== Felis catus SSR4 – Translocon-associated protein subunit delta [A0A5F5XKA8] ==

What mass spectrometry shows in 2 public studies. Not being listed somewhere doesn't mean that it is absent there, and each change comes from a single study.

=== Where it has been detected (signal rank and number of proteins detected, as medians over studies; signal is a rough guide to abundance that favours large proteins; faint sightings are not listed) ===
• connective tissue  rank 510 of 1800 (1 study)
• oocytes  rank 1400 of 3200 (1 study)
• skeletal muscle  rank 1400 of 2100 (1 study)